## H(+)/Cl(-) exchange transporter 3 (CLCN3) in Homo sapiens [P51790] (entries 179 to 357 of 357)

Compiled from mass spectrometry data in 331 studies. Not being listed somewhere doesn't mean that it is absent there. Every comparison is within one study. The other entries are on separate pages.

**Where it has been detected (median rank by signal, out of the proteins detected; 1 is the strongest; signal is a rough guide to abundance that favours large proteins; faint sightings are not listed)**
  kidney; rank 4200 of 6400 (1 study)
  iPSC-derived cardiac cells; rank 4400 of 6800 (1 study)
  A549-hACE2 cells (Homo sapiens with Severe acute respiratory syndrome coronavirus 2); rank 4400 of 6700 (1 study)
  LPS141 cells; rank 4800 of 8200 (1 study)
  MFM223 and MDA-MB-231 cells; rank 4500 of 6900 (1 study)
  lung; rank 5300 of 9800 (2 studies)
  endothelial colony forming cells; rank 4900 of 8300 (1 study)
  SEM cells; rank 4800 of 8100 (1 study)
  U2OS cells; rank 4900 of 8300 (4 studies, 4100 to 6400)
  intestinal organoid monolayers (Homo sapiens with microbial community); rank 4300 of 6300 (1 study)
  RKO cells; rank 4600 of 7300 (3 studies, 3500 to 4900)
  A549-hACE2 cells; rank 4400 of 6700 (1 study)
  aortic endothelial cells; rank 5000 of 8600 (1 study)
  pancreatic tumor; rank 4900 of 8200 (2 studies)
  NALM-6 cells; rank 4900 of 8100 (1 study)
  lung endothelial cells; rank 5000 of 8500 (1 study)
  thoracic aorta; rank 4500 of 6800 (1 study)
  HUVEC; rank 5100 of 8900 (2 studies, 4800 to 5500)
  brain endothelial cells; rank 5000 of 8500 (1 study)
  osteoblasts; rank 4600 of 7100 (1 study)
  NCI-H660 cells; rank 5300 of 9500 (1 study)
  OPM-2 cells; rank 5000 of 8100 (1 study)
  iPSC-derived microglia; rank 4400 of 6500 (1 study)
  A549 cells; rank 5000 of 8200 (6 studies, 4400 to 6000)
  MCF10A cells; rank 4700 of 7300 (4 studies, 3100 to 5500)
  Huh7 cells (Homo sapiens with Severe acute respiratory syndrome coronavirus 2); rank 4800 of 7600 (1 study)
  HAP1 cells; rank 5000 of 7900 (4 studies, 3000 to 5900)
  MEL202 R625G-DEG cells; rank 5000 of 7900 (1 study)
  glioblastoma cells; rank 5200 of 8700 (2 studies, 4300 to 6100)
  CD4+ T cells; rank 4900 of 7700 (1 study)
  hTERT RPE-1 cells; rank 5000 of 7800 (2 studies, 4400 to 5700)
  prostate cancer cells; rank 5600 of 9600 (1 study)
  T-ALL cells; rank 5000 of 7500 (1 study)
  SW480 cells; rank 5400 of 8800 (2 studies, 4900 to 5900)
  D283 Med cells; rank 5600 of 9600 (1 study)
  embryoid bodies; rank 5700 of 9500 (1 study)
  iPSC-derived macrophages; rank 5600 of 9100 (1 study)
  iPSC-derived neuronal cells; rank 5100 of 7600 (1 study)
  urothelial cells (Homo sapiens with BK polyomavirus); rank 5100 of 7500 (1 study)
  HFFF-TERT fibroblasts (Homo sapiens with Human betaherpesvirus 5); rank 5200 of 7800 (1 study)
  1BR3-hTERT cells; rank 5100 of 7400 (1 study)
  urothelial cells; rank 5200 of 7500 (1 study)
  MV4-11 cells; rank 5500 of 8400 (2 studies, 5000 to 6100)
  colorectal tumor; rank 6000 of 10000 (1 study)
  NCI-H1975 cells; rank 5400 of 7900 (1 study)
  TT cells; rank 5500 of 8100 (1 study)
  RC-K8 cells; rank 5400 of 7800 (1 study)
  SW620 cells; rank 5400 of 7900 (1 study)
  NCI-H2030 cells; rank 5400 of 7900 (1 study)
  embryonic stem cells; rank 5900 of 9300 (2 studies, 5400 to 6500)
  induced pluripotent stem cells; rank 5500 of 8000 (6 studies, 2000 to 6000)
  COR-L24 cells; rank 5900 of 8500 (1 study)
  SNU-C5 cells (Homo sapiens with Escherichia coli); rank 6100 of 9100 (1 study)
  trophectoderm-like cells; rank 6000 of 8600 (1 study)
  T-REx-293 cells; rank 6200 of 8900 (1 study)
  Merkel cell carcinoma xenograft tumor (Homo sapiens with Mus musculus); rank 7500 of 11000 (1 study)

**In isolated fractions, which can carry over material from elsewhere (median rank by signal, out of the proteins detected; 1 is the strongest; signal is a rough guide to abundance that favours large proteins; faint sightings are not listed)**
  K562 cells, lysosomes; rank 340 of 3700 (1 study)
  platelets, extracellular vesicles; rank 180 of 810 (1 study)
  metastatic melanoma tissue, extracellular vesicles; rank 560 of 6000 (1 study)
  ARPE-19 cells, late endosomes; rank 390 of 2400 (1 study)
  SK-N-BE(2)-C cells, plasma membrane; rank 680 of 4900 (1 study)
  SK-N-AS cells, plasma membrane; rank 760 of 4400 (1 study)
  NBL-S cells, plasma membrane; rank 930 of 4800 (1 study)
  SH-SY5Y cells, plasma membrane; rank 910 of 4600 (1 study)
  A549 cells, late endosomes (Homo sapiens with Influenza A virus); rank 1100 of 7200 (1 study)
  HEK293T cells, extracellular vesicles; rank 700 of 2500 (1 study)
  plasma cells, cell surface; rank 840 of 3500 (1 study)
  HEK293T cells, lysosomes; rank 780 of 2700 (1 study)
  HEK293T cells, REEP5-positive ER membrane vesicles; rank 910 of 3700 (1 study)
  K562 cells, lysosomal insoluble fraction; rank 1000 of 3600 (1 study)
  cerebral cortex, synaptoneurosomes; rank 1300 of 5400 (1 study)
  NGP cells, plasma membrane; rank 1500 of 5500 (1 study)
  HEK293T cells, microsomes; rank 1700 of 6400 (1 study)
  A549 cells, early endosomes (Homo sapiens with Influenza A virus); rank 1900 of 7400 (1 study)

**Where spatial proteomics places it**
  Golgi apparatus, including endosome and lysosome; HCC827 cells, MCF7 cells, NCI-H322 cells, U251 cells
  cytoplasm (UniProt gives early endosome membrane and late endosome membrane); MRC-5 cells, fibroblasts

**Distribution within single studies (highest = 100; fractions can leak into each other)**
  autonomic ganglia cancer cell lines 100, skin cancer cell lines 64, stomach cancer cell lines 61, biliary tract cancer cell lines 58, down to haematopoietic and lymphoid cancer cell lines 28
  HCC1419 cells 100, BT-20 cells 77, SUM149PT cells 75, HCC38 cells 68, down to MCF7 cells 46
  hepatic stellate cells 100, liver sinusoidal endothelial cells 43, Kupffer cells 20, hepatocytes 6
  SK-MEL-3 cells 100, SK-MEL-1 cells 98, SH-4 cells 53, G-361 cells 45, down to RPMI-7951 cells 35
  MOLT-13 cells 100, COG-LL-317 cells 86, 380 cells 67, COG-LL-402h cells 64, down to HAL-01 cells 24
  SK-MEL-2 cells 100, K562 cells 98, Jurkat cells 83, LPS141 cells 68, down to SK-MEL-147 cells 32
  LNCaP cells 100, Jurkat cells 66, RKO cells 34, HEK293 cells 21, down to GAMG cells 15
  astrocytes 100
  fractions of HEK293T cells: REEP5-positive ER membrane vesicles 100, microsomes 64, whole 20
  fractions of HEK293T cells: microsomes 100, SEC61b-positive ER membrane vesicles 74, whole 38
  fractions of MDA-MB-231 cells: motile vesicles 100, large extracellular vesicles 57, blebbisomes 43, small extracellular vesicles 35

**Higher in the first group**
  gefitinib (48 h) vs untreated, both with control siRNA — human A431 epidermoid carcinoma cells — 1.4-fold (n=3)
  triple-negative breast tumor vs matched adjacent non-tumor tissue — surgically resected breast tissue from patients with triple-negative breast cancer — 1.6-fold (n=9)
  day 43 vs day 0 of differentiation — human cerebral organoids derived from stem cells — 1.3-fold (n=4)
  day 70 vs day 0 of differentiation — human cerebral organoids derived from stem cells — 1.6-fold (n=4)
  day 120 vs day 0 of differentiation — human cerebral organoids derived from stem cells — 1.7-fold (n=4)
  cortical organoids (IDMA medium) vs undifferentiated iPSCs — 10-week cortical organoids differentiated from human induced pluripotent stem cells vs human induced pluripotent stem cells (UCLiOO017-A-1 line) — 5.9-fold (n=3)
  cortical organoids (BrainPhys medium) vs undifferentiated iPSCs — 10-week cortical organoids differentiated from human induced pluripotent stem cells vs human induced pluripotent stem cells (UCLiOO017-A-1 line) — 11-fold (n=3)
  Torin plus ATR inhibitor vs Torin alone — cultured human cells (FamC set) — 1.4-fold (n=4)
  Torin plus ATR inhibitor vs Torin alone — cultured human cells (FamB set) — 1.5-fold (n=4)
  FBL knockdown vs scrambled control, 96 h — cultured human cells — 1.5-fold (n=3)
  conversion into adipocyte-like cells vs non-converted fibroblasts — normal human dermal fibroblasts cultured in vitro — 4.7-fold (n=6)
  embryoid body differentiation vs undifferentiated stem cells — embryoid bodies differentiated from human HS980 embryonic stem cells vs human HS980 embryonic stem cells — 1.4-fold (n=3)
  5 µM FRB44 vs untreated — patient-derived GNS166 glioma stem cells cultured as adherent neural stem cell cultures — 1.6-fold (n=4)
  5 µM FRB56 vs untreated — patient-derived GNS166 glioma stem cells cultured as adherent neural stem cell cultures — 1.7-fold (n=4)
  gefitinib-resistant HCC827/GR vs parental HCC827 — human HCC827 lung adenocarcinoma cells — 1.9-fold (n=3)
  TSPAN3 overexpression vs CD63 overexpression — extracellular vesicles from human HEK-293T cells — 1.9-fold (n=3)
  vaccinia virus infection (18 h) vs mock — human HFFF-TERT fibroblasts, cell-surface glycoprotein enrichment — 2.5-fold (n=2)
  Torin2 (24 h) vs DMSO — human HMC3 microglial cells — 2.3-fold (n=3)
  Inflachromene (5 days) vs untreated — proliferative early-passage human IMR90 lung fibroblasts — 1.5-fold (n=3)
  Ngn2-induced neurons (18 days) vs hiPSCs — human hiPSC-derived Ngn2-induced neurons vs human hiPSCs — 9.9-fold (n=2)
  day 1 vs day 0 of neuronal differentiation — H9 human embryonic stem cells differentiating into induced neurons by NGN2 induction — 1.3-fold (n=2)
  day 2 vs day 0 of neuronal differentiation — H9 human embryonic stem cells differentiating into induced neurons by NGN2 induction — 1.5-fold (n=2)
  day 4 vs day 0 of neuronal differentiation — H9 human embryonic stem cells differentiating into induced neurons by NGN2 induction — 2.2-fold (n=2)
  day 6 vs day 0 of neuronal differentiation — H9 human embryonic stem cells differentiating into induced neurons by NGN2 induction — 2-fold (n=2); this study has 3 more such comparisons
  day 7 of neuronal induction vs undifferentiated iPSCs — human iPSC-derived cells carrying doxycycline-inducible NGN2, cultured feeder-free — 3.1-fold (n=3)
  day 14 of neuronal induction vs undifferentiated iPSCs — human iPSC-derived cells carrying doxycycline-inducible NGN2, cultured feeder-free — 4-fold (n=3)
  day 60 vs day 5 of maturation, cTnC D65A mutant — human iPSC-derived cardiomyocytes — 5.1-fold (n=3)
  day 17 of differentiation vs day 0 — human induced pluripotent stem cells differentiated into keratinocytes in culture — 2.5-fold (n=5)
  day 7 of neuronal differentiation vs undifferentiated iPSCs — human KOLF2.1J iPSCs differentiated into neurons in culture — 1.6-fold (n=5)
  day 10 of neuronal differentiation vs undifferentiated iPSCs — human KOLF2.1J iPSCs differentiated into neurons in culture — 1.8-fold (n=5)
  day 21 of neuronal differentiation vs undifferentiated iPSCs — human KOLF2.1J iPSCs differentiated into neurons in culture — 1.8-fold (n=5)
  day 7 of differentiation vs day 0 iPSCs — human Ff-I01 iPSCs differentiated into hepatocyte-like cells in 2D culture — 1.6-fold (n=3)
  day 9 of differentiation vs day 0 iPSCs — human Ff-I01 iPSCs differentiated into hepatocyte-like cells in 2D culture — 1.6-fold (n=3)
  day 11 of differentiation vs day 0 iPSCs — human Ff-I01 iPSCs differentiated into hepatocyte-like cells in 2D culture — 1.8-fold (n=3)
  day 13 of differentiation vs day 0 iPSCs — human Ff-I01 iPSCs differentiated into hepatocyte-like cells in 2D culture — 3.1-fold (n=3); this study has 2 more such comparisons
  PMA vs untreated, in SNORD91A-inactivated cells — human K562 cells with SNORD91A gene inactivated — 1.5-fold (n=4)
  LNCaP prostate cancer cells vs benign RWPE-1 cells, both in MEM — human LNCaP prostate cancer cells vs human RWPE-1 benign prostate epithelial cells — 1.6-fold (n=3)
  compound T (48 h) vs DMSO — human LNCaP cells — 1.7-fold (n=3)
  CL1-5 cell line vs CL1-0 cell line — membrane proteins from human lung adenocarcinoma cell lines — 1.7-fold (n=3)
  long-term estrogen-deprived (LTED) cells in their own estrogen-free medium vs parental cells in normal medium — human MCF7 breast cancer cells — 2.3-fold (n=3)
  palbociclib (7 days) vs DMSO, in serum-containing medium — human MDA-MB-231 breast cancer cells — 1.7-fold (n=2)
  palbociclib (7 days) vs DMSO, serum-free medium for the last 24 h — human MDA-MB-231 breast cancer cells — 1.5-fold (n=3)
  differentiation time point 10 vs time point 1 — human iPSC-derived patterned motor neurons — 12-fold (n=2)
  doxycycline-induced CDS2 knockout vs DMSO vehicle — human OMM2.5 uveal melanoma cells expressing Cas9 with a doxycycline-inducible CDS2 sgRNA — 1.3-fold (n=3)
  RMC-7977 (168 h) vs DMSO — human PANC-1 pancreatic cancer cells — 1.5-fold (n=3)
  day 59 duct-like organoids vs day 13 pancreatic progenitors — pancreatic cells differentiated in vitro from human embryonic stem cell line HUES8 — 1.4-fold (n=3)
  day 3 vs day 0 of neuronal induction, 2D culture — human ReNcell neural stem cells differentiated into neurons — 1.5-fold (n=2)
  day 8 vs day 0 of neuronal induction, 2D culture — human ReNcell neural stem cells differentiated into neurons — 1.5-fold (n=2)
  day 18 vs day 0 of neuronal induction, 2D culture — human ReNcell neural stem cells differentiated into neurons — 1.5-fold (n=2)
  day 18 vs day 0 of neuronal induction, 3D culture — human ReNcell neural stem cells differentiated into neurons — 1.4-fold (n=2)
  differentiation for 10 days vs undifferentiated, wild type — human SH-SY5Y neuroblastoma cells — 1.9-fold (n=3)
  PMA-differentiated M0 macrophages vs undifferentiated THP-1 monocytes — PMA-differentiated human THP-1 macrophages vs human THP-1 cells — 1.7-fold (n=3)
  2% DMSO vs N2B27 medium without DMSO — human naive pluripotent stem cells differentiated in 2D culture toward trophectoderm — 1.5-fold
  TA shRNA knockdown vs no knockdown, both with doxycycline for 9 days — human WaGa Merkel cell carcinoma cells — 1.7-fold (n=3)

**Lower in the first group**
  SARS-CoV infection vs mock, both vehicle-treated — primary normal human bronchial epithelial cells (NHBE) grown in culture — 1.7-fold (n=6)
  SARS-CoV-2 infection (24 h) vs mock — human Calu-3 cells — 1.3-fold (n=3)
  indisulam (24 h) vs DMSO — human HCT116 cells — 1.5-fold (n=6)
  MG132 vs DMSO in complete medium — human HEK293T cells — 1.7-fold (n=4)
  MG132 vs DMSO in cysteine-free medium — human HEK293T cells — 1.9-fold (n=4)
  HNF4A DNA-binding domain deletion vs wild type, at day 16 — immature hepatocytes (day 16 of differentiation) derived from human embryonic stem cells — 1.7-fold (n=4)
  Zika virus infection vs mock, in empty-vector control cells — human Huh7.5 hepatoma cells transduced with lentivirus — 1.9-fold (n=4)
  iPSC 201B7 vs parental dermal fibroblasts — human induced pluripotent stem cells 201B7 vs human dermal fibroblasts HDF1388 in culture — 2-fold (n=3)
  passage 0 vs day 17 of differentiation — human induced pluripotent stem cells differentiated into keratinocytes in culture — 1.6-fold (n=5)
  apical-out suspension culture vs Matrigel culture, both in differentiation medium for 6 days — human jejunal enteroids derived from adult stem cells — 1.9-fold (n=4)
  chronic BRAF-inhibitor resistant vs parental, both DMSO-treated — human K029A melanoma cells — 2.2-fold (n=3)
  A-83-01 vs no inhibitor, both with TGFb — human LX2 hepatic stellate cells — 2-fold (n=3)
  48 h after enzymatic dissociation vs undissociated monolayer — human induced pluripotent stem cell-derived retinal pigment epithelium monolayers — 1.4-fold (n=3)

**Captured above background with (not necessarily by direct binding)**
  CD47 pull-down vs control vector — anti-HA pull-downs from human glioblastoma cells — quantified only in CD47 full length (n=3)
  HA lysosome IP vs FLAG control IP, both DMSO-treated — lysosome immunoprecipitates (LysoIP, HA-tagged) from patient-derived glioblastoma stem-like cells vs FLAG-tag control immunoprecipitates from patient-derived glioblastoma stem-like cells — quantified only in HA DMSO (n=4)
  FLAG-ACAD11 pull-down vs empty vector control pull-down — anti-FLAG pull-downs from human HEK293 cells — 4.6-fold (n=5)
  DOR-APEX2 pull-down vs cytoplasmic GFP-APEX2 pull-down, both with non-targeting siRNA — streptavidin pull-downs of APEX2-biotinylated proteins from human HEK293 Flp-In cells — 2-fold (n=3)
  EGFP-MAST1 truncation mast27 pull-down vs EGFP alone — GFP-Trap pull-downs from human HEK293 cells overexpressing EGFP-tagged constructs — quantified only in MAST1 trunc 27 (n=3)
  EGFP-MAST1 truncation mast116 pull-down vs EGFP alone — GFP-Trap pull-downs from human HEK293 cells overexpressing EGFP-tagged constructs — quantified only in MAST1 trunc 116 (n=3)
  EGFP-MAST1 truncation mast168 pull-down vs EGFP alone — GFP-Trap pull-downs from human HEK293 cells overexpressing EGFP-tagged constructs — quantified only in MAST1 trunc 168 (n=3)
  endosome APEX2 (2xFYVE) vs cytosolic APEX2 (NES) — streptavidin pull-downs of APEX2-biotinylated proteins from human HEK293T cells — 16-fold (n=3)
  lysosomal APEX2 (LAMP1) vs cytosolic APEX2 (NES) — streptavidin pull-downs of APEX2-biotinylated proteins from human HEK293T cells — 16-fold (n=3)
  late endosome/lysosome APEX2 (LAMTOR1) vs cytosolic APEX2 (NES) — streptavidin pull-downs of APEX2-biotinylated proteins from human HEK293T cells — 23-fold (n=3)
  FLAG-USP19 pull-down vs FLAG-MXRA8 pull-down — anti-FLAG pull-downs from human HEK293T cells — 2.5-fold (n=4)
  mEGFP-SEC22B pull-down vs mEGFP alone pull-down — GFP-Trap pull-downs from lentivirally transduced human HUVECs — quantified only in SEC22B-GFP (n=3)
  Ac4GalNAz-labelled pull-down vs vehicle (DMSO) pull-down — streptavidin pull-downs of newly synthesized extracellular matrix proteins from human NCI-H358 lung carcinoma cell tumoroids — quantified only in tumoroid Ac4GalNAz (n=4)
  673A-Ald probe pull-down vs DMSO no-probe control — streptavidin pull-downs from human cells with doxycycline-induced NRAS Q61R expression after 14 days of senescence induction — quantified only in 673A-Ald probe (n=4)

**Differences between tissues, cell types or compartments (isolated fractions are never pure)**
  late vs early endosomes, infected without amphotericin B — Homo sapiens A549 cells — 2-fold higher (n=3)
  density fraction 4 (endo-lysosomal-enriched EVs) vs fraction 1 (plasma membrane-enriched EVs) — extracellular vesicles isolated by density gradient from postmortem brain tissue of individuals with Alzheimer's disease — 2.1-fold higher (n=8)
  foreskin fibroblasts vs H9 embryonic stem cells — Homo sapiens — 1.4-fold higher (n=3)
  foreskin fibroblasts vs HS980 embryonic stem cells — Homo sapiens — 1.5-fold higher (n=3)
  microsomes vs cell lysate — human HEK293T cells expressing cleavable epitope-tagged REEP5 — 3-fold higher (n=3)
  microsomes vs cell lysate — human HEK293T cells expressing cleavable epitope-tagged SEC61b — 2.5-fold higher (n=3)
  hepatic stellate cells vs hepatocytes — Homo sapiens — 9.7-fold higher (n=3)
  100,000 g pellet vs 10,000 g pellet — extracellular vesicles from conditioned medium of human Jurkat cells — 2.3-fold higher (n=3)
  liver sinusoidal endothelial cells vs hepatocytes — Homo sapiens — 4.7-fold higher (n=3)
  MoVes vs small EVs — extracellular vesicles from human MDA-MB-231 breast cancer cells — 2.9-fold higher (n=3)

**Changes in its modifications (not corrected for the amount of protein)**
  S745 phosphorylation (P51790): 10% serum (10 min) vs untreated — human ML-1 cells — 4.4-fold lower (n=4)